Ube2t Ubiquitin-conjugating enzyme E2 T in Mus musculus

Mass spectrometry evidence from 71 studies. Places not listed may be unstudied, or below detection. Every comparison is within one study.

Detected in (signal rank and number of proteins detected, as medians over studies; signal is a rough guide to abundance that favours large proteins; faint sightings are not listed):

- γδT17 cells — rank 240 of 6100 (1 study)
- late 1-cell embryo — rank 1100 of 5200 (2 studies, 1100 to 1200)
- MII oocytes — rank 1200 of 5200 (3 studies, 1100 to 1400)
- T cells — rank 1500 of 7400 (1 study)
- late 2-cell embryo — rank 1400 of 5200 (2 studies)
- Hepa 1-6 cells — rank 2100 of 7800 (1 study)
- CGR8 cells — rank 1900 of 6000 (1 study)
- cytotoxic T cells — rank 2100 of 6600 (5 studies, 2000 to 4400)
- tendon — rank 1400 of 2300 (1 study)
- BV-2 cells — rank 2400 of 6200 (3 studies, 2300 to 5500)
- small cell lung cancer cells — rank 2500 of 5700 (1 study)
- 2-cell embryo — rank 1600 of 2200 (1 study)
- 1-cell embryo — rank 1600 of 2500 (1 study)
- lung adenocarcinoma cells — rank 2800 of 5500 (1 study)
- GT1-7 cells — rank 2300 of 3700 (1 study)
- MutuDC cells — rank 3300 of 6400 (1 study)
- spleen — rank 3600 of 7500 (3 studies, 550 to 4500)
- Ba/F3 cells — rank 3200 of 5700 (1 study)
- neuroblastoma tumor — rank 4000 of 8200 (2 studies, 3900 to 4100)
- lung tumor — rank 2900 of 4400 (1 study)
- J774A.1 cells — rank 3500 of 5900 (1 study)
- embryonic stem cells — rank 3400 of 5500 (8 studies, middle half 2900 to 3500)
- BMA3.1A7 cells — rank 3400 of 5500 (1 study)
- Hoxb8 progenitor cells — rank 3200 of 4800 (1 study)
- bone marrow inflammatory monocytes — rank 3900 of 6700 (1 study)
- round spermatids — rank 4000 of 7000 (1 study)
- IMG microglial cells — rank 4400 of 8300 (1 study)
- CD8+ T cells — rank 4000 of 6900 (5 studies, 2900 to 4400)
- mIMCD3 cells — rank 3600 of 5500 (1 study)
- B16-F10 cells — rank 4200 of 7400 (1 study)
- testis — rank 4600 of 8600 (3 studies, 690 to 5400)
- spermatocytes — rank 4100 of 7000 (1 study)
- immortalized bone marrow-derived macrophages — rank 3900 of 6300 (1 study)
- CD4+ T cells — rank 4200 of 6600 (2 studies, 3700 to 4700)
- MIN6 cells — rank 4900 of 8300 (1 study)
- bone marrow — rank 4800 of 7600 (2 studies, 4300 to 5300)
- spermatogonia — rank 4800 of 7300 (1 study)
- blood progenitor cells — rank 5100 of 8300 (1 study)
- hepatoma cells — rank 5400 of 8600 (1 study)
- posterior presomitic mesoderm — rank 5200 of 7800 (1 study)

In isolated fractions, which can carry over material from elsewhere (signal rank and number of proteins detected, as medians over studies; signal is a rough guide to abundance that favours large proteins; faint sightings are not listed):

- embryonic stem cells, chromatin — rank 2100 of 7900 (1 study)

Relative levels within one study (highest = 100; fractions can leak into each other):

- MII oocytes 100, late 1-cell embryo 82, late 2-cell embryo 71, 4-cell embryo 62, down to blastocyst 21
- fractions of neural stem cells: cytosol 100, whole 68, nucleus 21

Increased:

- primary B cells from mouse lymph nodes; activated vs naive: quantified only in Activated control (n=3)
- mouse embryonic stem cells (E14TG2a) differentiated towards epiblast-like cells; 72 h of epiblast-like cell induction vs untreated: 2× (n=4)
- female 1.8 XX mouse embryonic stem cells; XO vs XX wild type: 1.8× (n=6)
- mouse CCE embryonic stem cells; wild-type LSD1 rescue vs Lsd1 knockout: 1.3× (n=4)
- mouse CCE embryonic stem cells; catalytic-mutant LSD1 (A540E/K662A) rescue vs Lsd1 knockout: 1.3× (n=4)
- epiblast-like cells differentiated for 48 h from mouse J1 embryonic stem cells vs naive mouse J1 embryonic stem cells cultured in 2i/LIF; epiblast-like cells (48 h differentiation) vs naive embryonic stem cells, both wild type: 5× (n=3)
- cultured primary mouse mast cells; IL-4 vs untreated: 2.1× (n=4)
- cultured primary mouse mast cells; IgE and IL-4 vs untreated: 3.7× (n=4)
- cultured primary mouse mast cells; IgE and IL-33 vs untreated: 2.5× (n=4)
- cultured primary mouse mast cells; IL-4 and IL-33 vs untreated: 3× (n=4)
- cultured primary mouse mast cells; IgE, IL-4 and IL-33 vs untreated: 2.6× (n=4)

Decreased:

- CD19+ B cells sorted from lymph nodes of adult C57BL/6 mice; LPS and IL-4 (24 h) vs naive: 1.6× (n=3)
- B cells purified from lymph nodes of adult C57BL/6 mice; anti-CD40 (40 h) vs naive: 1.7× (n=3)
- B cells purified from lymph nodes of adult C57BL/6 mice; anti-CD40 + IL-4 (40 h) vs naive: 4.7× (n=3)
- B cells purified from lymph nodes of adult C57BL/6 mice; anti-IgM + anti-CD40 + IL-4 (40 h) vs naive: 1.6× (n=3)
- B cells purified from lymph nodes of adult C57BL/6 mice; anti-IgM + IL-4 (40 h) vs naive: 3.2× (n=3)
- membrane fraction of bone marrow cells from INR leukemic mice co-cultured with bone marrow endothelial cells; Compound 27 Elovl1 inhibitor (7 days) vs vehicle: 2.4× (n=3)
- cultured Kras-driven mouse cancer cells (PMXS vector control line); 24 h starvation vs untreated: 1.4× (n=3)
- mouse embryonic fibroblasts and early iPSC colonies during reprogramming with Yamanaka factors; CYLD-deficient vs wild-type, day 3 of reprogramming: 5.4× (n=3)
- mouse embryonic fibroblasts and early iPSC colonies during reprogramming with Yamanaka factors; CYLD-deficient vs wild-type, day 4 of reprogramming: 2.8× (n=3)
- mouse EPP2 pancreatic cancer cells with doxycycline-induced Cas9; 50 nM rapamycin (40 h) vs DMSO in Ctu1 knockout cells: 1.7× (n=5)
- RAW264.7-Dox-Cas9 mouse macrophage cells with Cas9 induced by doxycycline; LPS vs untreated, in ROSA control knockout cells: 1.7× (n=3)
- sorted blood reticulocytes of mice; Maea conditional knockout vs wild type: 1.4× (n=3)
- spleen of C57BL/6J mice; 4 weeks vs 1 week of age: 1.6× (n=10)
- spleen of C57BL/6J mice; 8 weeks vs 4 weeks of age: 1.8× (n=10)
- testes of postnatal day 14 mice; Stra8-Cre Rnu11 (U11 snRNA) knockout vs control: 1.8× (n=3)

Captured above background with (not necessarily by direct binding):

- acyl-biotin exchange pull-downs from immortalized mouse bone marrow-derived macrophages; hydroxylamine-treated vs no-hydroxylamine control, untreated cells: 3.8× (n=3)
- acyl-biotin exchange pull-downs from immortalized mouse bone marrow-derived macrophages; hydroxylamine-treated vs no-hydroxylamine control, LPS-stimulated cells: 4.6× (n=3)

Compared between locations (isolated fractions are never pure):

- mouse neural stem cells; nucleus vs whole cell input: 3.2× lower (n=4)
- mouse neural stem cells; nucleus vs cytosol: 4.8× lower (n=4)

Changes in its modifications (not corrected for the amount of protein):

- S166 phosphorylation (Q9CQ37): mouse Ba/F3 pro-B cells expressing JAK2; JAK2 V617F vs wild-type JAK2, both untreated: 2.2× higher (n=4)
- S193 phosphorylation (Q9CQ37): Erk1-knockout, Erk2-null mouse embryonic stem cells expressing analogue-sensitive Erk2 Q103A and inducible cRAF-ErT2; 4OHT induction of cRAF-ErT2 (2 h) vs non-induced, both with DMSO: 1.8× lower (n=3)